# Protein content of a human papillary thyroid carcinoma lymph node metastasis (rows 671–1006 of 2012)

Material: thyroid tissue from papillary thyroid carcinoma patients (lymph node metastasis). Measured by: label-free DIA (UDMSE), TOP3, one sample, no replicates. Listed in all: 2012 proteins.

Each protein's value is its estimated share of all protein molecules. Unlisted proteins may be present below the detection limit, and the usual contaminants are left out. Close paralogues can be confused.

671. Serpin B9 (SERPINB9) [330 ppm]
672. Chloride intracellular channel protein 4 (CLIC4) [330 ppm]
673. D-3-phosphoglycerate dehydrogenase (PHGDH) [330 ppm]
674. Sialate O-acetylesterase (SIAE) [330 ppm]
675. Astrocytic phosphoprotein PEA-15 (PEA15) [330 ppm]
676. Mitogen-activated protein kinase 1 (MAPK1) [330 ppm]
677. Large ribosomal subunit protein eL33 (RPL35A) [330 ppm]
678. Cytoplasmic dynein 1 heavy chain 1 (DYNC1H1) [330 ppm]
679. Peroxisomal multifunctional enzyme type 2 (HSD17B4) [330 ppm]
680. Coagulation factor IX (F9) [330 ppm]
681. Epiplakin (EPPK1) [330 ppm]
682. Putative hydrolase DDAH2 (DDAH2) [330 ppm]
683. Tryptase alpha/beta-1 (TPSAB1) [330 ppm]
684. Deoxynucleoside triphosphate triphosphohydrolase SAMHD1 (SAMHD1) [330 ppm]
685. Anterior gradient protein 2 homolog (AGR2) [330 ppm]
686. Heat shock protein HSP 90-alpha A2 (HSP90AA2P) [320 ppm]
687. Calponin-2 (CNN2) [320 ppm]
688. Coatomer subunit beta' (COPB2) [320 ppm]
689. Periplakin (PPL) [320 ppm]
690. 14 kDa phosphohistidine phosphatase (PHPT1) [320 ppm]
691. Adapter molecule crk (CRK) [320 ppm]
692. T-complex protein 1 subunit theta (CCT8) [320 ppm]
693. Immunoglobulin kappa variable 4-1 (IGKV4-1) [320 ppm]
694. Spectrin beta chain, non-erythrocytic 5 (SPTBN5) [320 ppm]
695. Glutathione S-transferase omega-1 (GSTO1) [320 ppm]
696. Nucleoside diphosphate kinase A (NME1) [320 ppm]
697. Leucine--tRNA ligase, cytoplasmic (LARS1) [320 ppm]
698. KH domain-containing, RNA-binding, signal transduction-associated protein 1 (KHDRBS1) [320 ppm]
699. EH domain-containing protein 4 (EHD4) [320 ppm]
700. Isocitrate dehydrogenase [NADP], mitochondrial (IDH2) [320 ppm]
701. Protein canopy homolog 2 (CNPY2) [310 ppm]
702. Centromere-associated protein E (CENPE) [310 ppm]
703. V-type proton ATPase catalytic subunit A (ATP6V1A) [310 ppm]
704. Myosin regulatory light chain 11 (MYL11) [310 ppm]
705. Far upstream element-binding protein 2 (KHSRP) [310 ppm]
706. HLA class II histocompatibility antigen, DR alpha chain (HLA-DRA) [310 ppm]
707. Thymidine phosphorylase (TYMP) [310 ppm]
708. Cytochrome c oxidase subunit 6B1 (COX6B1) [310 ppm]
709. Asparagine--tRNA ligase, cytoplasmic (NARS1) [310 ppm]
710. Actin-related protein 2/3 complex subunit 5 (ARPC5) [310 ppm]
711. FRAS1-related extracellular matrix protein 2 (FREM2) [310 ppm]
712. Plasma serine protease inhibitor (SERPINA5) [310 ppm]
713. Apolipoprotein D (APOD) [310 ppm]
714. 116 kDa U5 small nuclear ribonucleoprotein component (EFTUD2) [310 ppm]
715. Single-stranded DNA-binding protein, mitochondrial (SSBP1) [300 ppm]
716. ATP synthase F(1) complex subunit gamma, mitochondrial (ATP5F1C) [300 ppm]
717. Heterogeneous nuclear ribonucleoprotein D-like (HNRNPDL) [300 ppm]
718. Alpha-crystallin B chain (CRYAB) [300 ppm]
719. Methyl-CpG-binding protein 2 (MECP2) [300 ppm]
720. Selenoprotein F (SELENOF) [300 ppm]
721. Catenin beta-1 (CTNNB1) [300 ppm]
722. Immunoglobulin heavy variable 5-51 (IGHV5-51) [300 ppm]
723. RNA-binding protein Raly (RALY) [300 ppm]
724. Microsomal glutathione S-transferase 1 (MGST1) [300 ppm]
725. Low molecular weight phosphotyrosine protein phosphatase (ACP1) [300 ppm]
726. Phosphatidylinositol-binding clathrin assembly protein (PICALM) [300 ppm]
727. Importin subunit beta-1 (KPNB1) [300 ppm]
728. Fibrocystin-L (PKHD1L1) [300 ppm]
729. Acetyl-CoA acetyltransferase, mitochondrial (ACAT1) [300 ppm]
730. Ran-specific GTPase-activating protein (RANBP1) [290 ppm]
731. Heterogeneous nuclear ribonucleoprotein A/B (HNRNPAB) [290 ppm]
732. Echinoderm microtubule-associated protein-like 2 (EML2) [290 ppm]
733. Protein SEC13 homolog (SEC13) [290 ppm]
734. Glutathione S-transferase 3, mitochondrial (MGST3) [290 ppm]
735. Alpha-2-antiplasmin (SERPINF2) [290 ppm]
736. Transmembrane emp24 domain-containing protein 7 (TMED7) [290 ppm]
737. Far upstream element-binding protein 1 (FUBP1) [290 ppm]
738. Clathrin light chain A (CLTA) [290 ppm]
739. Cellular retinoic acid-binding protein 2 (CRABP2) [290 ppm]
740. Small nuclear ribonucleoprotein Sm D2 (SNRPD2) [290 ppm]
741. Adapter SH3BGRL (SH3BGRL) [290 ppm]
742. Cytoplasmic aconitate hydratase (ACO1) [290 ppm]
743. C-1-tetrahydrofolate synthase, cytoplasmic (MTHFD1) [290 ppm]
744. Heme-binding protein 1 (HEBP1) [290 ppm]
745. Electron transfer flavoprotein subunit alpha, mitochondrial (ETFA) [290 ppm]
746. Gamma-enolase (ENO2) [290 ppm]
747. S-adenosylhomocysteine hydrolase-like protein 1 (AHCYL1) [280 ppm]
748. Very-long-chain (3R)-3-hydroxyacyl-CoA dehydratase 3 (HACD3) [280 ppm]
749. Unconventional myosin-Ic (MYO1C) [280 ppm]
750. 6-phosphogluconolactonase (PGLS) [280 ppm]
751. Syntaxin-binding protein 2 (STXBP2) [280 ppm]
752. Immunoglobulin heavy variable 3-74 (IGHV3-74) [280 ppm]
753. Sorting nexin-2 (SNX2) [280 ppm]
754. 3-hydroxyacyl-CoA dehydrogenase type-2 (HSD17B10) [280 ppm]
755. Latent-transforming growth factor beta-binding protein 2 (LTBP2) [280 ppm]
756. Y-box-binding protein 1 (YBX1) [280 ppm]
757. cAMP-dependent protein kinase type I-alpha regulatory subunit (PRKAR1A) [280 ppm]
758. Drebrin-like protein (DBNL) [280 ppm]
759. Protein PRRC1 (PRRC1) [280 ppm]
760. Ubiquitin carboxyl-terminal hydrolase 5 (USP5) [280 ppm]
761. ATP-dependent RNA helicase DDX1 (DDX1) [280 ppm]
762. Small ribosomal subunit protein uS19 (RPS15) [270 ppm]
763. Versican core protein (VCAN) [270 ppm]
764. Ester hydrolase C11orf54 (C11orf54) [270 ppm]
765. Platelet-activating factor acetylhydrolase IB subunit beta (PAFAH1B1) [270 ppm]
766. Large ribosomal subunit protein eL19 (RPL19) [270 ppm]
767. Ubiquitin-conjugating enzyme E2 L3 (UBE2L3) [270 ppm]
768. Fibulin-1 (FBLN1) [270 ppm]
769. D-dopachrome decarboxylase (DDT) [270 ppm]
770. Apolipoprotein B-100 (APOB) [270 ppm]
771. Serum paraoxonase/arylesterase 1 (PON1) [270 ppm]
772. Vacuolar protein sorting-associated protein 35 (VPS35) [270 ppm]
773. NADPH--cytochrome P450 reductase (POR) [270 ppm]
774. Lymphocyte-specific protein 1 (LSP1) [270 ppm]
775. Zyxin (ZYX) [270 ppm]
776. Eukaryotic translation initiation factor 4H (EIF4H) [270 ppm]
777. Protein phosphatase 1 regulatory subunit 7 (PPP1R7) [270 ppm]
778. Ras-related protein Rap-1A (RAP1A) [270 ppm]
779. TATA-binding protein-associated factor 2N (TAF15) [270 ppm]
780. Proteasome subunit beta type-9 (PSMB9) [270 ppm]
781. Lactoylglutathione lyase (GLO1) [270 ppm]
782. Hexokinase-1 (HK1) [260 ppm]
783. NSFL1 cofactor p47 (NSFL1C) [260 ppm]
784. Laminin subunit beta-2 (LAMB2) [260 ppm]
785. Serine/threonine-protein phosphatase 2A catalytic subunit alpha isoform (PPP2CA) [260 ppm]
786. Catenin delta-1 (CTNND1) [260 ppm]
787. Glutathione S-transferase kappa 1 (GSTK1) [260 ppm]
788. Aspartate--tRNA ligase, cytoplasmic (DARS1) [260 ppm]
789. Nucleosome assembly protein 1-like 1 (NAP1L1) [260 ppm]
790. Epoxide hydrolase 1 (EPHX1) [260 ppm]
791. Marginal zone B- and B1-cell-specific protein (MZB1) [260 ppm]
792. Glutathione synthetase (GSS) [260 ppm]
793. Coatomer subunit delta (ARCN1) [260 ppm]
794. Ribosomal protein eL42-like (RPL36AL) [260 ppm]
795. Hsp90 co-chaperone Cdc37 (CDC37) [260 ppm]
796. RNA-binding protein 8A (RBM8A) [260 ppm]
797. Glutaredoxin-1 (GLRX) [260 ppm]
798. Nuclear mitotic apparatus protein 1 (NUMA1) [260 ppm]
799. Immunoglobulin heavy variable 1-2 (IGHV1-2) [260 ppm]
800. MICOS complex subunit MIC60 (IMMT) [260 ppm]
801. Dynactin subunit 2 (DCTN2) [260 ppm]
802. Transient receptor potential cation channel subfamily M member 6 (TRPM6) [260 ppm]
803. DAZ-associated protein 1 (DAZAP1) [260 ppm]
804. Peptidyl-prolyl cis-trans isomerase FKBP3 (FKBP3) [260 ppm]
805. V-type proton ATPase subunit E 1 (ATP6V1E1) [260 ppm]
806. Small ribosomal subunit protein uS10 (RPS20) [250 ppm]
807. Chloride intracellular channel protein 2 (CLIC2) [250 ppm]
808. Keratin, type II cytoskeletal 7 (KRT7) [250 ppm]
809. Erlin-2 (ERLIN2) [250 ppm]
810. 26S proteasome regulatory subunit 10B (PSMC6) [250 ppm]
811. Prosaposin (PSAP) [250 ppm]
812. Ubiquitin-conjugating enzyme E2 D2 (UBE2D2) [250 ppm]
813. Peroxiredoxin-4 (PRDX4) [250 ppm]
814. C4b-binding protein alpha chain (C4BPA) [250 ppm]
815. Pigment epithelium-derived factor (SERPINF1) [250 ppm]
816. Hydroxyacyl-coenzyme A dehydrogenase, mitochondrial (HADH) [250 ppm]
817. Cytochrome b-c1 complex subunit Rieske, mitochondrial (UQCRFS1) [250 ppm]
818. POTE ankyrin domain family member F (POTEF) [250 ppm]
819. Tumor protein D54 (TPD52L2) [250 ppm]
820. Large ribosomal subunit protein uL29 (RPL35) [250 ppm]
821. Vesicle-trafficking protein SEC22b (SEC22B) [250 ppm]
822. Purine nucleoside phosphorylase (PNP) [250 ppm]
823. Puromycin-sensitive aminopeptidase (NPEPPS) [250 ppm]
824. Valine--tRNA ligase (VARS1) [250 ppm]
825. Glycerol-3-phosphate dehydrogenase, mitochondrial (GPD2) [240 ppm]
826. RNA transcription, translation and transport factor protein (RTRAF) [240 ppm]
827. Myosin-10 (MYH10) [240 ppm]
828. Proteasome subunit alpha type-3 (PSMA3) [240 ppm]
829. Collagen alpha-1(XVIII) chain (COL18A1) [240 ppm]
830. S-adenosylmethionine synthase isoform type-2 (MAT2A) [240 ppm]
831. Succinate--CoA ligase [ADP/GDP-forming] subunit alpha, mitochondrial (SUCLG1) [240 ppm]
832. Small ubiquitin-related modifier 2 (SUMO2) [240 ppm]
833. Coatomer subunit beta (COPB1) [240 ppm]
834. Tripeptidyl-peptidase 1 (TPP1) [240 ppm]
835. Cathepsin G (CTSG) [240 ppm]
836. GDP-L-fucose synthase (GFUS) [240 ppm]
837. AP-1 complex subunit beta-1 (AP1B1) [240 ppm]
838. Lysosomal alpha-glucosidase (GAA) [240 ppm]
839. Eukaryotic translation initiation factor 3 subunit B (EIF3B) [240 ppm]
840. CD44 antigen (CD44) [240 ppm]
841. Inorganic pyrophosphatase 2, mitochondrial (PPA2) [240 ppm]
842. Mitochondrial fission 1 protein (FIS1) [240 ppm]
843. Palladin (PALLD) [240 ppm]
844. Unconventional myosin-IXb (MYO9B) [240 ppm]
845. 3-hydroxyisobutyrate dehydrogenase, mitochondrial (HIBADH) [240 ppm]
846. Fatty acid-binding protein 5 (FABP5) [240 ppm]
847. Dynein light chain 1, cytoplasmic (DYNLL1) [240 ppm]
848. NAD(P)H-hydrate epimerase (NAXE) [240 ppm]
849. Obg-like ATPase 1 (OLA1) [230 ppm]
850. Poly [ADP-ribose] polymerase 1 (PARP1) [230 ppm]
851. A-kinase anchor protein 9 (AKAP9) [230 ppm]
852. Serine/threonine-protein phosphatase PP1-alpha catalytic subunit (PPP1CA) [230 ppm]
853. Phospholipid hydroperoxide glutathione peroxidase GPX4 (GPX4) [230 ppm]
854. Ras-related protein Rab-5C (RAB5C) [230 ppm]
855. Vitamin K-dependent protein S (PROS1) [230 ppm]
856. Creatine kinase B-type (CKB) [230 ppm]
857. Probable ATP-dependent RNA helicase DDX5 (DDX5) [230 ppm]
858. UDP-glucose:glycoprotein glucosyltransferase 1 (UGGT1) [230 ppm]
859. Protein arginine N-methyltransferase 1 (PRMT1) [230 ppm]
860. Acylamino-acid-releasing enzyme (APEH) [230 ppm]
861. DBF4-type zinc finger-containing protein 2 (ZDBF2) [230 ppm]
862. Reticulon-4 (RTN4) [230 ppm]
863. Microtubule-associated protein 4 (MAP4) [230 ppm]
864. Tubulin-specific chaperone A (TBCA) [230 ppm]
865. PRA1 family protein 3 (ARL6IP5) [230 ppm]
866. CD9 antigen (CD9) [230 ppm]
867. Pyridoxal kinase (PDXK) [230 ppm]
868. Proteasome subunit beta type-10 (PSMB10) [230 ppm]
869. Transmembrane emp24 domain-containing protein 2 (TMED2) [230 ppm]
870. Telomerase protein component 1 (TEP1) [230 ppm]
871. EH domain-containing protein 1 (EHD1) [220 ppm]
872. Glycerol-3-phosphate dehydrogenase 1-like protein (GPD1L) [220 ppm]
873. Signal transducer and activator of transcription 1-alpha/beta (STAT1) [220 ppm]
874. Hypoxia up-regulated protein 1 (HYOU1) [220 ppm]
875. Polyadenylate-binding protein 1 (PABPC1) [220 ppm]
876. PDZ and LIM domain protein 4 (PDLIM4) [220 ppm]
877. N-acetylneuraminate-9-phosphate synthase (NANS) [220 ppm]
878. 2,4-dienoyl-CoA reductase [(3E)-enoyl-CoA-producing], mitochondrial (DECR1) [220 ppm]
879. Persulfide dioxygenase ETHE1, mitochondrial (ETHE1) [220 ppm]
880. Nebulin (NEB) [220 ppm]
881. Myosin-14 (MYH14) [220 ppm]
882. 26S proteasome non-ATPase regulatory subunit 11 (PSMD11) [220 ppm]
883. Cytoplasmic dynein 1 intermediate chain 2 (DYNC1I2) [220 ppm]
884. Eukaryotic translation initiation factor 2 subunit 1 (EIF2S1) [220 ppm]
885. Bifunctional glutamate/proline--tRNA ligase (EPRS1) [220 ppm]
886. Serine--tRNA ligase, cytoplasmic (SARS1) [220 ppm]
887. Radixin (RDX) [220 ppm]
888. Tubulin beta-6 chain (TUBB6) [220 ppm]
889. Heterogeneous nuclear ribonucleoprotein U-like protein 1 (HNRNPUL1) [220 ppm]
890. Gamma-interferon-inducible lysosomal thiol reductase (IFI30) [220 ppm]
891. U1 small nuclear ribonucleoprotein C (SNRPC) [220 ppm]
892. UDP-glucose 4-epimerase (GALE) [220 ppm]
893. Nucleobindin-1 (NUCB1) [220 ppm]
894. Protein Niban 2 (NIBAN2) [220 ppm]
895. Coronin-1B (CORO1B) [220 ppm]
896. Calpastatin (CAST) [220 ppm]
897. Small nuclear ribonucleoprotein-associated protein N (SNRPN) [220 ppm]
898. Complement C5 (C5) [220 ppm]
899. POTE ankyrin domain family member E (POTEE) [220 ppm]
900. RNA-binding protein Musashi homolog 2 (MSI2) [220 ppm]
901. Platelet-activating factor acetylhydrolase IB subunit alpha2 (PAFAH1B2) [220 ppm]
902. Triokinase/FMN cyclase (TKFC) [210 ppm]
903. Immunoglobulin kappa variable 2-28 (IGKV2-28) [210 ppm]
904. HLA class I histocompatibility antigen, B alpha chain (HLA-B) [210 ppm]
905. Exportin-1 (XPO1) [210 ppm]
906. Aminopeptidase B (RNPEP) [210 ppm]
907. Cytochrome b-c1 complex subunit 6, mitochondrial (UQCRH) [210 ppm]
908. 26S proteasome regulatory subunit 6B (PSMC4) [210 ppm]
909. Sodium/potassium-transporting ATPase subunit beta-1 (ATP1B1) [210 ppm]
910. Heparin cofactor 2 (SERPIND1) [210 ppm]
911. 26S proteasome regulatory subunit 8 (PSMC5) [210 ppm]
912. Dynein axonemal heavy chain 8 (DNAH8) [210 ppm]
913. NHP2-like protein 1 (SNU13) [210 ppm]
914. ELAV-like protein 1 (ELAVL1) [210 ppm]
915. Splicing factor U2AF 35 kDa subunit (U2AF1) [210 ppm]
916. Fermitin family homolog 2 (FERMT2) [210 ppm]
917. Pyruvate dehydrogenase E1 component subunit alpha, somatic form, mitochondrial (PDHA1) [210 ppm]
918. 26S proteasome non-ATPase regulatory subunit 1 (PSMD1) [210 ppm]
919. Cytoplasmic FMR1-interacting protein 1 (CYFIP1) [210 ppm]
920. Tissue alpha-L-fucosidase (FUCA1) [210 ppm]
921. Peptidyl-prolyl cis-trans isomerase FKBP5 (FKBP5) [210 ppm]
922. Septin-11 (SEPTIN11) [210 ppm]
923. Translocon-associated protein subunit alpha (SSR1) [210 ppm]
924. Peptidyl-prolyl cis-trans isomerase FKBP2 (FKBP2) [210 ppm]
925. Immunoglobulin superfamily member 1 (IGSF1) [210 ppm]
926. V-type proton ATPase subunit B, brain isoform (ATP6V1B2) [210 ppm]
927. AP-2 complex subunit alpha-1 (AP2A1) [210 ppm]
928. Poly(U)-binding-splicing factor PUF60 (PUF60) [210 ppm]
929. Xin actin-binding repeat-containing protein 2 (XIRP2) [210 ppm]
930. Protein PML (PML) [210 ppm]
931. Eukaryotic initiation factor 4A-III (EIF4A3) [210 ppm]
932. Ras-related protein Rab-14 (RAB14) [210 ppm]
933. Chromobox protein homolog 1 (CBX1) [210 ppm]
934. Enolase-phosphatase E1 (ENOPH1) [210 ppm]
935. Ras-related protein Rab-7a (RAB7A) [200 ppm]
936. Sterol carrier protein 2 (SCP2) [200 ppm]
937. Heme-binding protein 2 (HEBP2) [200 ppm]
938. Dynein axonemal heavy chain 9 (DNAH9) [200 ppm]
939. ATP synthase peripheral stalk subunit b, mitochondrial (ATP5PB) [200 ppm]
940. Complement component C8 alpha chain (C8A) [200 ppm]
941. Vesicular integral-membrane protein VIP36 (LMAN2) [200 ppm]
942. Eukaryotic translation initiation factor 3 subunit K (EIF3K) [200 ppm]
943. Tumor protein D52 (TPD52) [200 ppm]
944. Aldo-keto reductase family 1 member C2 (AKR1C2) [200 ppm]
945. Poly(rC)-binding protein 3 (PCBP3) [200 ppm]
946. Phosphatidylinositol 5-phosphate 4-kinase type-2 alpha (PIP4K2A) [200 ppm]
947. Lipoma-preferred partner (LPP) [200 ppm]
948. ATPase GET3 (GET3) [200 ppm]
949. Glycine cleavage system H protein, mitochondrial (GCSH) [200 ppm]
950. Elongin-C (ELOC) [200 ppm]
951. Small ribosomal subunit protein eS27 (RPS27) [200 ppm]
952. PDZ and LIM domain protein 5 (PDLIM5) [200 ppm]
953. Immunoglobulin heavy variable 3-43D (IGHV3-43D) [200 ppm]
954. Isovaleryl-CoA dehydrogenase, mitochondrial (IVD) [200 ppm]
955. Eukaryotic translation initiation factor 3 subunit L (EIF3L) [200 ppm]
956. Transmembrane protein 205 (TMEM205) [200 ppm]
957. ATP-dependent RNA helicase DDX3X (DDX3X) [200 ppm]
958. U6 snRNA-associated Sm-like protein LSm4 (LSM4) [200 ppm]
959. ADP/ATP translocase 2 (SLC25A5) [200 ppm]
960. Electron transfer flavoprotein subunit beta (ETFB) [200 ppm]
961. General transcription factor II-I (GTF2I) [200 ppm]
962. Fatty acid-binding protein, adipocyte (FABP4) [200 ppm]
963. Fibromodulin (FMOD) [200 ppm]
964. Peptidyl-prolyl cis-trans isomerase FKBP4 (FKBP4) [200 ppm]
965. Serine hydroxymethyltransferase, cytosolic (SHMT1) [200 ppm]
966. TAR DNA-binding protein 43 (TARDBP) [200 ppm]
967. Adenosine 5'-monophosphoramidase HINT2 (HINT2) [200 ppm]
968. Inosine triphosphate pyrophosphatase (ITPA) [200 ppm]
969. GTP:AMP phosphotransferase AK3, mitochondrial (AK3) [200 ppm]
970. Glutamine synthetase (GLUL) [200 ppm]
971. Pre-mRNA-processing factor 19 (PRPF19) [200 ppm]
972. Rho-related GTP-binding protein RhoC (RHOC) [200 ppm]
973. Myosin-11 (MYH11) [200 ppm]
974. Nebulin-related-anchoring protein (NRAP) [200 ppm]
975. Nucleosome assembly protein 1-like 4 (NAP1L4) [200 ppm]
976. ADP-ribosylation factor-like protein 8B (ARL8B) [190 ppm]
977. Alpha-adducin (ADD1) [190 ppm]
978. Palmitoyl-protein thioesterase ABHD10, mitochondrial (ABHD10) [190 ppm]
979. Thioredoxin domain-containing protein 17 (TXNDC17) [190 ppm]
980. cGMP-specific 3',5'-cyclic phosphodiesterase (PDE5A) [190 ppm]
981. Splicing factor 3B subunit 2 (SF3B2) [190 ppm]
982. EGF-containing fibulin-like extracellular matrix protein 1 (EFEMP1) [190 ppm]
983. Splicing factor U2AF 65 kDa subunit (U2AF2) [190 ppm]
984. RuvB-like 2 (RUVBL2) [190 ppm]
985. Eukaryotic translation initiation factor 3 subunit I (EIF3I) [190 ppm]
986. Scaffold protein ILK (ILK) [190 ppm]
987. Protein unc-13 homolog C (UNC13C) [190 ppm]
988. Acidic leucine-rich nuclear phosphoprotein 32 family member E (ANP32E) [190 ppm]
989. Complement component 1 Q subcomponent-binding protein, mitochondrial (C1QBP) [190 ppm]
990. Vigilin (HDLBP) [190 ppm]
991. Protein ERGIC-53 (LMAN1) [190 ppm]
992. Adipocyte enhancer-binding protein 1 (AEBP1) [190 ppm]
993. Paraspeckle component 1 (PSPC1) [190 ppm]
994. Tyrosine-protein phosphatase non-receptor type 6 (PTPN6) [190 ppm]
995. Guanine nucleotide-binding protein G(i) subunit alpha-2 (GNAI2) [190 ppm]
996. Lactotransferrin (LTF) [190 ppm]
997. Torsin-1A-interacting protein 1 (TOR1AIP1) [190 ppm]
998. Chromatin target of PRMT1 protein (CHTOP) [190 ppm]
999. Pyruvate dehydrogenase E1 component subunit beta, mitochondrial (PDHB) [190 ppm]
1000. Septin-8 (SEPTIN8) [190 ppm]
1001. Immunoglobulin lambda variable 1-47 (IGLV1-47) [190 ppm]
1002. Nicotinate phosphoribosyltransferase (NAPRT) [190 ppm]
1003. Protein FAM98B (FAM98B) [190 ppm]
1004. von Willebrand factor (VWF) [190 ppm]
1005. Myosin-15 (MYH15) [190 ppm]
1006. Integrin beta-1 (ITGB1) [190 ppm]